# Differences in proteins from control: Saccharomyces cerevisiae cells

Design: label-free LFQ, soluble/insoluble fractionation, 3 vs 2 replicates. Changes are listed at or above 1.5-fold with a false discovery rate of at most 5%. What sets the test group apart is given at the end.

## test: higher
Protein phosphatase type 2A regulatory subunit RTS3 (RTS3): 11-fold, 3/3 agree, q=0.02; Cell wall mannoprotein HSP150 (HSP150): 10-fold, 3/3 agree, q=0.002; Outer spore wall assembly protein SHE10 (SHE10): 9.4-fold, 3/3 agree, q=0.01; Factor arrest protein 8 (FAR8): 6.9-fold, 3/3 agree, q=0.02; Nucleotide exchange factor SIL1 (SIL1): 5.1-fold, 3/3 agree, q=0.002; Uridine nucleosidase (URH1): 4.1-fold, 3/3 agree, q=0.02; Inosine-5'-monophosphate dehydrogenase 2 (IMD2): 3.6-fold, 3/3 agree, q=0.001; Malate dehydrogenase, cytoplasmic (MDH2): 3.4-fold, 3/3 agree, q=0.05; Ino eighty subunit 4 (IES4): 3.3-fold, 3/3 agree, q=0.05; Glutaredoxin-8 (GRX8): 2.9-fold, 3/3 agree, q=0.02; Alpha1-proteinase inhibitor-degradation deficient protein 37 (ADD37): 2.8-fold, 3/3 agree, q=0.01; Alcohol dehydrogenase 4 (ADH4): 2.4-fold, 3/3 agree, q=0.02; Protein STB3 (STB3): 2.3-fold, 3/3 agree, q=0.05; Alpha-soluble NSF attachment protein (SEC17): 2.2-fold, 3/3 agree, q=0.02; Mannose-6-phosphate isomerase (PMI40): 2.2-fold, 3/3 agree, q=0.004; Single-stranded DNA-binding protein RIM1, mitochondrial (RIM1): 2.1-fold, 3/3 agree, q=0.05; 26S proteasome complex subunit SEM1 (SEM1): 2.1-fold, 3/3 agree, q=0.04; GrpE protein homolog, mitochondrial (MGE1): 2.1-fold, 3/3 agree, q=0.03; Epsin-1 (ENT1): 2-fold, 3/3 agree, q=0.04; Cytochrome c oxidase subunit 4, mitochondrial (COX4): 2-fold, 3/3 agree, q=0.04; Uncharacterized protein YNL208W (YNL208W): 1.9-fold, 3/3 agree, q=0.05; Phosphoribosylaminoimidazole-succinocarboxamide synthase (ADE1): 1.9-fold, 3/3 agree, q=0.05.
Glycylpeptide N-tetradecanoyltransferase (NMT1): 1.8-fold, 3/3 agree, q=0.04; Serine hydroxymethyltransferase, cytosolic (SHM2): 1.8-fold, 3/3 agree, q=0.03; 3-isopropylmalate dehydratase (LEU1): 1.7-fold, 3/3 agree, q=0.03; Nuclear segregation protein BFR1 (BFR1): 1.7-fold, 3/3 agree, q=0.03; Acetyl-CoA acetyltransferase (ERG10): 1.5-fold, 3/3 agree, q=0.05.

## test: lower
Glycogen phosphorylase (GPH1): 5100-fold, 3/3 agree, q=7e-06; Glutamate decarboxylase (GAD1): 130-fold, 3/3 agree, q=8e-05; Carboxypeptidase Y inhibitor (TFS1): 130-fold, 3/3 agree, q=0.003; Aldehyde dehydrogenase [NAD(P)+] 2 (ALD3): 120-fold, 3/3 agree, q=8e-05; Restriction of telomere capping protein 3 (RTC3): 110-fold, 3/3 agree, q=7e-06; Phosphoglucomutase 2 (PGM2): 110-fold, 3/3 agree, q=8e-06; 12 kDa heat shock protein (HSP12): 100-fold, 3/3 agree, q=8e-05; Heat shock protein 26 (HSP26): 77-fold, 3/3 agree, q=1e-05; Heat shock protein SSA4 (SSA4): 69-fold, 3/3 agree, q=0.009; Probable oxidoreductase AIM17 (AIM17): 40-fold, 3/3 agree, q=0.0003; Glycogen [starch] synthase isoform 2 (GSY2): 39-fold, 2/2 agree, q=0.001; Cytosolic neutral trehalase (NTH1): 35-fold, 2/2 agree, q=0.002; Hexokinase-1 (HXK1): 20-fold, 3/3 agree, q=3e-05; Long-chain-fatty-acid--CoA ligase 4 (FAA4): 18-fold, 3/3 agree, q=0.0009; UPF0659 protein YMR090W (YMR090W): 16-fold, 3/3 agree, q=0.002; Serine/threonine-protein kinase TDA1 (TDA1): 12-fold, 3/3 agree, q=0.006; Heat shock protein homolog SSE2 (SSE2): 12-fold, 3/3 agree, q=0.0005; Probable phosphoglycerate mutase PMU1 (PMU1): 12-fold, 3/3 agree, q=0.005; Inactive diphosphatase DCS2 (DCS2): 11-fold, 2/2 agree, q=0.002.
Protein SDS24 (SDS24): 11-fold, 3/3 agree, q=0.003; Putative glucokinase-2 (EMI2): 10-fold, 3/3 agree, q=0.003; Protein YGP1 (YGP1): 10-fold, 3/3 agree, q=0.0002; Glyoxylate reductase 1 (GOR1): 10-fold, 3/3 agree, q=0.0004; Heat shock protein 78, mitochondrial (HSP78): 10-fold, 3/3 agree, q=0.0002; Glycolipid 2-alpha-mannosyltransferase (KRE2): 9.9-fold, 3/3 agree, q=0.01; Nicotinamidase (PNC1): 9.5-fold, 3/3 agree, q=0.0001; 20S rRNA accumulation protein 4 (TSR4): 9.1-fold, 3/3 agree, q=0.007; Uncharacterized protein YBR085C-A (YBR085C-A): 8.3-fold, 3/3 agree, q=0.02; Trehalose-phosphatase (TPS2): 8-fold, 3/3 agree, q=0.0002; (R,R)-butanediol dehydrogenase (BDH1): 7.9-fold, 3/3 agree, q=0.0002; NAD(P)H-hydrate epimerase (NNR1): 7.4-fold, 3/3 agree, q=0.006; Heat shock protein 104 (HSP104): 6.7-fold, 3/3 agree, q=0.0003; Glucokinase-1 (GLK1): 6.6-fold, 3/3 agree, q=0.0001; Glycerol 2-dehydrogenase (NADP(+)) (GCY1): 5.8-fold, 3/3 agree, q=0.001; Glyceraldehyde-3-phosphate dehydrogenase 1 (TDH1): 5.6-fold, 3/3 agree, q=0.0003; Phosphoglycerate mutase 2 (GPM2): 5.5-fold, 3/3 agree, q=0.03; L-lactate dehydrogenase (cytochrome) (CYB2): 5.1-fold, 3/3 agree, q=0.04; Alpha,alpha-trehalose-phosphate synthase [UDP-forming] 56 kDa subunit (TPS1): 5.1-fold, 3/3 agree, q=0.0007.
Heat shock protein SSA1 (SSA1): 4.8-fold, 3/3 agree, q=0.002; Peroxiredoxin PRX1, mitochondrial (PRX1): 4.7-fold, 3/3 agree, q=0.003; m7GpppX diphosphatase (DCS1): 4.6-fold, 3/3 agree, q=0.0008; Glutathione-independent glyoxalase HSP31 (HSP31): 4.5-fold, 3/3 agree, q=0.002; NADPH-dependent aldose reductase GRE3 (GRE3): 4.4-fold, 3/3 agree, q=0.0003; ATP-dependent molecular chaperone HSP82 (HSP82): 4.4-fold, 3/3 agree, q=0.002; Peroxiredoxin AHP1 (AHP1): 4.3-fold, 3/3 agree, q=0.001; Protein RFS1 (RFS1): 3.9-fold, 3/3 agree, q=0.01; Acetyl-CoA hydrolase (ACH1): 3.8-fold, 3/3 agree, q=0.03; Uncharacterized protein YDR391C (YDR391C): 3.7-fold, 3/3 agree, q=0.03; Ubiquitin-conjugating enzyme E2-34 kDa (CDC34): 3.7-fold, 3/3 agree, q=0.04; Uncharacterized oxidoreductase YJR096W (YJR096W): 3.6-fold, 3/3 agree, q=0.01; Glutaredoxin-1 (GRX1): 3.6-fold, 3/3 agree, q=0.007; Potassium-activated aldehyde dehydrogenase, mitochondrial (ALD4): 3.4-fold, 3/3 agree, q=0.003; UTP--glucose-1-phosphate uridylyltransferase (UGP1): 3-fold, 3/3 agree, q=0.001; Enolase 1 (ENO1): 2.9-fold, 3/3 agree, q=0.05; Ornithine aminotransferase (CAR2): 2.9-fold, 3/3 agree, q=0.02; Trehalose synthase complex regulatory subunit TPS3 (TPS3): 2.8-fold, 3/3 agree, q=0.009; Saccharopepsin (PEP4): 2.8-fold, 3/3 agree, q=0.008.
Uncharacterized protein YHR097C (YHR097C): 2.7-fold, 3/3 agree, q=0.05; Peptidyl-prolyl cis-trans isomerase CPR6 (CPR6): 2.5-fold, 3/3 agree, q=0.005; Heat shock protein SSA2 (SSA2): 2.5-fold, 3/3 agree, q=0.01; Hsp90 co-chaperone AHA1 (AHA1): 2.5-fold, 3/3 agree, q=0.006; Vacuolar aminopeptidase 1 (APE1): 2.5-fold, 3/3 agree, q=0.03; 4-aminobutyrate aminotransferase (UGA1): 2.4-fold, 3/3 agree, q=0.01; Putative oxidoreductase TDA3 (TDA3): 2.4-fold, 3/3 agree, q=0.04; Hsp70 nucleotide exchange factor FES1 (FES1): 2.4-fold, 3/3 agree, q=0.02; Mitochondrial protein import protein MAS5 (YDJ1): 2.3-fold, 3/3 agree, q=0.04; Protein SIS1 (SIS1): 2.3-fold, 3/3 agree, q=0.005; NAD-dependent malic enzyme, mitochondrial (MAE1): 2.3-fold, 3/3 agree, q=0.03; Protein BCP1 (BCP1): 2.2-fold, 3/3 agree, q=0.03; NADPH-dependent alpha-keto amide reductase (YDL124W): 1.9-fold, 3/3 agree, q=0.01; ATP-dependent molecular chaperone HSC82 (HSC82): 1.9-fold, 3/3 agree, q=0.03; ATP-dependent RNA helicase DBP2 (DBP2): 1.9-fold, 3/3 agree, q=0.04; D-arabinose dehydrogenase [NAD(P)+] heavy chain (ARA1): 1.8-fold, 3/3 agree, q=0.02; Malate dehydrogenase, mitochondrial (MDH1): 1.8-fold, 3/3 agree, q=0.03; Fumarate reductase 1 (FRD1): 1.7-fold, 3/3 agree, q=0.04; Dihydroxyacetone kinase 1 (DAK1): 1.7-fold, 3/3 agree, q=0.04.
Thioredoxin-2 (TRX2): 1.7-fold, 3/3 agree, q=0.05.

The two groups: Hsf1 depletion with Msn2/Msn4 deletion vs wild type, at 37 °C for 60 min. Yeast normally answers heat by activating Hsf1, which drives chaperone genes, and Msn2 and Msn4, which drive a broad stress and carbohydrate metabolism program. Cells deleted for Msn2 and Msn4 and depleted of the essential Hsf1 were compared with wild type after 60 min at 37 °C. The soluble fraction from ultracentrifuged lysates was measured.

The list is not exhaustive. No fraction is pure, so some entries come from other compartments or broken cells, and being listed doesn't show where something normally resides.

Glycogen phosphorylase GPH1 shows the largest drop in the mutant. Chaperones HSP12, HSP26, SSA4, SSE2 and HSP78, as well as trehalose and glycogen enzymes, are also strongly reduced, reflecting failed induction of heat-responsive genes. The ER nucleotide exchange factor SIL1 and the cell wall mannoprotein HSP150 are higher in the mutant.